# Ascorbic acid

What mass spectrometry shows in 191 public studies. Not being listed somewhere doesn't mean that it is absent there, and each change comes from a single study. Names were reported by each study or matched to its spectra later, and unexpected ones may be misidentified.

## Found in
liver (Mus musculus); 18 studies
blood plasma (Homo sapiens); 12 studies
blood serum (Mus musculus); 11 studies
feces (Homo sapiens); 7 studies
blood serum (Homo sapiens); 6 studies
urine (Homo sapiens); 6 studies
blood plasma (Mus musculus); 6 studies
cerebrospinal fluid (Homo sapiens); 5 studies
brain (Mus musculus); 5 studies
lung (Mus musculus); 5 studies
gastrocnemius muscle (Mus musculus); 5 studies
liver (Homo sapiens); 4 studies
heart (Mus musculus); 4 studies
kidney (Mus musculus); 3 studies
hippocampus (Mus musculus); 3 studies
liver (Rattus norvegicus); 3 studies
leaf (Arabidopsis thaliana); 2 studies
blood serum (Canis lupus familiaris); 2 studies
breast milk (Homo sapiens); 2 studies
platelets (Homo sapiens); 2 studies
MCF7 cells (Homo sapiens); 2 studies
A375 cells (Homo sapiens); 2 studies
cerebellum (Homo sapiens); 2 studies
left ventricle (Homo sapiens); 2 studies
leaf (Lactuca sativa); 2 studies
cerebrospinal fluid (Mus musculus); 2 studies
peritoneal macrophages (Mus musculus); 2 studies
colon (Mus musculus); 2 studies
CD8+ T cells (Mus musculus); 2 studies
bone marrow-derived macrophages (Mus musculus); 2 studies
brain (Rattus norvegicus); 2 studies
blood plasma (Rattus norvegicus); 2 studies
right ventricle (Rattus norvegicus); 2 studies
cultured cells (Saccharomyces cerevisiae); 2 studies
whole animal (Aphaenogaster picea); 1 study
seedling shoots (Arabidopsis thaliana); 1 study
inflorescence (Arabidopsis thaliana); 1 study
root (Arabidopsis thaliana); 1 study
skeletal muscle (Bos taurus); 1 study
leaf (Brassica nigra); 1 study
whole animal (Caenorhabditis elegans); 1 study
L1 larva (Caenorhabditis elegans); 1 study
rumen liquid (Capreolus pygargus); 1 study
edible part (Capsicum annuum); 1 study
rumen liquid (Cervus nippon); 1 study
whole larva (Danio rerio); 1 study
embryo (Danio rerio); 1 study
larva (Danio rerio); 1 study
brain (Danio rerio); 1 study
eye (Danio rerio); 1 study
fin (Danio rerio); 1 study
intestine (Danio rerio); 1 study
liver (Danio rerio); 1 study
muscle (Danio rerio); 1 study
blood serum (Danio rerio); 1 study
edible part (Fragaria x ananassa); 1 study
fruit (Fragaria x ananassa); 1 study
pancreas (Homo sapiens); 1 study
scalp (Homo sapiens); 1 study
HT-29 cells (Homo sapiens); 1 study
NCI/ADR-RES cells (Homo sapiens); 1 study
red blood cells (Homo sapiens); 1 study
K562 cells (Homo sapiens); 1 study
blood platelets (Homo sapiens); 1 study
induced neurons (Homo sapiens); 1 study
saliva (Homo sapiens); 1 study
neutrophils (Homo sapiens); 1 study
UOK262 cells (Homo sapiens); 1 study
inferior temporal gyrus (Homo sapiens); 1 study
prostate tumor xenograft (Homo sapiens with Mus musculus); 1 study
rectal tumor (Homo sapiens); 1 study
U2OS cells (Homo sapiens); 1 study
BT-474 cells (Homo sapiens); 1 study
CAL-120 cells (Homo sapiens); 1 study
HCC1806 cells (Homo sapiens); 1 study
Hs 578T cells (Homo sapiens); 1 study
MDA-MB-231 cells (Homo sapiens); 1 study
MDA-MB-468 cells (Homo sapiens); 1 study
SUM159PT cells (Homo sapiens); 1 study
MIA PaCa-2 cells (Homo sapiens); 1 study
blood (Homo sapiens); 1 study
A375-VR cells (Homo sapiens); 1 study
right atrium (Homo sapiens); 1 study
right ventricle (Homo sapiens); 1 study
MDS-L cells (Homo sapiens); 1 study
shoot (Hordeum vulgare); 1 study
seed (Lens culinaris); 1 study
blood plasma (Macaca mulatta); 1 study
fruit (Malus domestica); 1 study
bone marrow (Mus musculus); 1 study
hindbrain (Mus musculus); 1 study
tumor interstitial fluid (Mus musculus); 1 study
cecal contents (Mus musculus); 1 study
cecal contents (Mus musculus with Clostridium sporogenes); 1 study
feces (Mus musculus with Clostridium sporogenes); 1 study
urine (Mus musculus); 1 study
hypothalamus (Mus musculus); 1 study
medulla (Mus musculus); 1 study
midbrain (Mus musculus); 1 study
olfactory bulb (Mus musculus); 1 study
pons (Mus musculus); 1 study
thalamus (Mus musculus); 1 study
basal ganglia (Mus musculus); 1 study
macrophages (Mus musculus); 1 study
macrophages (Mus musculus with Homo sapiens); 1 study
peritoneal macrophages (Mus musculus with Homo sapiens); 1 study
red blood cells (Mus musculus); 1 study
feces (Mus musculus); 1 study
duodenum (Mus musculus); 1 study
skeletal muscle (tibialis anterior) (Mus musculus); 1 study
skeletal muscle (upper arm) (Mus musculus); 1 study
hematopoietic stem and progenitor cells (Mus musculus); 1 study
tumor-infiltrating neutrophils (Mus musculus); 1 study
spleen B cells (Mus musculus); 1 study
tumor-associated myeloid cells (Mus musculus); 1 study
choroid plexus (Mus musculus); 1 study
peripheral blood mononuclear cells (Mus musculus); 1 study
spleen macrophages (Mus musculus); 1 study
liver macrophages (Mus musculus); 1 study
fetal brain (Mus musculus); 1 study
placenta (Mus musculus); 1 study
small intestine (Mus musculus); 1 study
colon mucosa (Mus musculus); 1 study
CAR-T cells (Mus musculus); 1 study
cortex (Mus musculus); 1 study
microglia (Mus musculus); 1 study
proximal small intestine contents (Mus musculus); 1 study
mid small intestine contents (Mus musculus); 1 study
spleen (Mus musculus); 1 study
bronchoalveolar lavage fluid (Mus musculus); 1 study
bone marrow-derived macrophages (Mus musculus with Escherichia coli); 1 study
leaf (Nicotiana tabacum); 1 study
leaf (Nicotiana tabacum with Cucumber mosaic virus); 1 study
rumen liquid (Ovis aries); 1 study
leaf (Panicum maximum); 1 study
infected red blood cells (Plasmodium falciparum with Homo sapiens); 1 study
fruit (Prunus armeniaca); 1 study
leaf (Quercus ilex); 1 study
duodenum (Rattus norvegicus); 1 study
ileum (Rattus norvegicus); 1 study
heart (Rattus norvegicus); 1 study
blood serum (Rattus norvegicus); 1 study
hippocampus (Rattus norvegicus); 1 study
esophageal epithelium (Rattus norvegicus); 1 study
urine (Rattus norvegicus); 1 study
cerebrospinal fluid (Rattus norvegicus); 1 study
cerebral cortex (Rattus norvegicus); 1 study
adult female worms (Schistosoma mansoni); 1 study
edible part (Solanum lycopersicum); 1 study
fruit (Solanum lycopersicum); 1 study
edible part (Spinacia oleracea); 1 study
blood plasma (Sus scrofa); 1 study
flag leaf (Triticum aestivum); 1 study
cultured cells (Trypanosoma brucei brucei); 1 study
kernel (Zea mays); 1 study
leaf (Zea mays); 1 study
cecal microbiota (microbial community); 1 study
feces (microbial community with Mus musculus); 1 study

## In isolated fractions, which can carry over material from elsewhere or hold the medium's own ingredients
culture medium (Mus musculus); 2 studies
cultured cells, culture medium (Eggerthella lenta); 1 study
breast milk, fat fraction (Homo sapiens); 1 study
breast milk, skim fraction (Homo sapiens); 1 study
cardiac fibroblasts, culture medium (Homo sapiens); 1 study
culture medium (Homo sapiens); 1 study
lymphoblastoid cell lines, culture medium (Homo sapiens); 1 study

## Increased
unpaired adult female Schistosoma mansoni worms cultured in vitro | ascorbate vs no ascorbate (24 h) | 22000× (n=5)
plasma of adult male Sprague-Dawley rats | albiflorin vs saline, in chronically stressed rats | 2× (n=8)
blood plasma of mice | 11 Gy irradiation vs not irradiated, iron-loaded | 3.5× (n=5)
plasma of male Yorkshire swine | Zone 1 REBOA vs DCBI without REBOA, 120 min after end of shock | 1.8× (n=5)
serum of pet dogs | diabetic vs healthy, both fasted | 3.1× (n=9)
serum of adult male CD2F1 mice bearing C26 colon carcinoma tumors | cachectic vs non-cachectic C26 tumor, both on isocaloric feeding | 2.3× (n=10)
luminal contents of the cecum of C57BL/6 mice | amoxicillin vs vehicle | 5× (n=6)
colon tissue of TIGAR-floxed mice | intestinal epithelium-specific TIGAR knockout vs wild type, both with DSS | 1.7× (n=3)
luminal contents of the colon of C57BL/6 mice | amoxicillin vs vehicle | 6.5× (n=5)
gastrocnemius muscle of 11-week-old male C57BL/6J mice | 7 days hindlimb immobilization vs control | 1.8× (n=4)
heart tissue of mice | transverse aortic constriction vs sham surgery, both on vehicle | 4.1× (n=4)
kidney cortex of male Sprague Dawley rats | severe hyperglycemia (streptozotocin diabetes, standard insulin) vs non-diabetic control | 4.9× (n=12)
kidney cortex of male Sprague Dawley rats | moderate hyperglycemia (streptozotocin diabetes, intensive insulin) vs non-diabetic control | 2.5× (n=12)
leaves of 4-week-old Brassica nigra plants | Pieris brassicae caterpillar herbivory vs no herbivory | 1.5× (n=10)
left ventricular myocardium of adult humans | non-ischaemic cardiomyopathy without diabetes vs healthy donors | 3.3× (n=18)
liver of adult male C57BL/6 mice | high-fat diet vs chow diet | 5.7× (n=4)
liver of adult male and female C57BL/6J mice | high-fat diet vs normal chow diet | 1.7× (n=39)
human MiaPaCa-2 pancreatic cancer cells | adaptation to 25 uM cystine for 4 weeks vs control | 2.5× (n=3)
donated human platelet concentrates in plasma | 4 °C with agitation vs 22 °C with agitation, day 14 of storage | 1.6× (n=8)
right ventricular free wall of adult male rats | monocrotaline with vehicle vs control | 3.1× (n=10)

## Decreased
human A375 melanoma cells | ranolazine vs no ranolazine in vemurafenib-resistant cells | 2.6× (n=4)
cardiac puncture plasma of male C57BL/6J mice | high-fat diet vs chow diet | 4.4× (n=8)
portal vein plasma of male C57BL/6J mice | high-fat diet vs chow diet | 3.6× (n=7)
serum of adult male C57BL/6J mice | antibiotic cocktail vs normal drinking water, both exposed to air | 4.4× (n=7)
serum of patients tested for SARS-CoV-2 | mild COVID-19 vs SARS-CoV-2 negative | 2.2× (n=17)
bronchoalveolar lavage fluid of adult male C57BL/6 mice | bleomycin (1 week) vs saline | 4.5× (n=6)
bronchoalveolar lavage fluid of adult male C57BL/6 mice | bleomycin (2 weeks) vs saline | 3.5× (n=6)
activated splenic naive CD8+ T cells from male C57BL/6J mice, cultured with anti-CD3, anti-CD28 and IL-2 for 24 h | G6pd knockout vs G6pd control | 12× (n=3)
stool of healthy adult volunteers | exclusive enteral nutrition diet vs omnivore diet | 3.9× (n=10)
stool of mice | 11 Gy irradiation vs not irradiated, both after saline infusion | 2.7× (n=4)
stool of mice | 8 Gy irradiation vs not irradiated, both after iron dextran infusion | 6× (n=5)
stool of mice | 10 Gy irradiation vs not irradiated, both after iron dextran infusion | 3.2× (n=5)
stool of mice | 11 Gy irradiation vs not irradiated, both after iron dextran infusion | 4.9× (n=5)
flag leaves of bread wheat cultivar Sonalika | high temperature vs control temperature, 7 days | 3.4× (n=6)
flag leaves of stay-green bread wheat genotype | high temperature vs control temperature, 7 days | 9.4× (n=6)
magnetically purified Plasmodium falciparum 3D7-infected red blood cells | atovaquone (10x IC50, 2.5 h) vs no drug | 1.5× (n=3)
kidney cortex of male Sprague Dawley rats | moderate hyperglycemia (intensive insulin) vs severe hyperglycemia (standard insulin) in streptozotocin diabetes | 1.8× (n=12)
leaves of Nicotiana tabacum (White Burley) plants | M-CMV infection (white chlorosis stage) vs uninfected control | 3× (n=4)
liver of male Wistar rats | 3% D-allulose diet vs control diet | 3× (n=6)
liver of mice | chronic 5% CCl4 vs olive oil control | 2.5× (n=6)
liver of mice | acute 1% CCl4 vs olive oil control | 2× (n=6)
liver of mice | acute 5% CCl4 vs olive oil control | 5.1× (n=6)
liver of adult mice with AAV-mediated hepatocyte Cox10 deletion or floxed controls | Cox10 knockout vs Cox10 floxed control | 2× (n=5)
liver of adult male and female C57BL/6J mice | high-fat diet with 1.5% BHA vs high-fat diet alone | 1.6× (n=14)
right ventricular free wall of adult male rats | SC144 vs vehicle, both in monocrotaline rats | 8.5× (n=10)
spleen of aged C57BL/6 mice | Berkeley sickle cell disease model vs wild type | 40× (n=8)
splenic B cells isolated from mice | SCAP knockout vs wild type, anti-CD40 24 h | 3.6× (n=4)
human U2OS osteosarcoma cells with AP20187-dimerizable PERK | AP20187 24 h vs vehicle, wild-type ATF4 | 1.8× (n=3)

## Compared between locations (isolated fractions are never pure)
Mus musculus | kidney vs liver | 1.6× lower (n=3)
Quercus ilex | leaf vs acorn | quantified only in Leaf (n=3)
Quercus ilex | root vs leaf | quantified only in Leaf (n=3)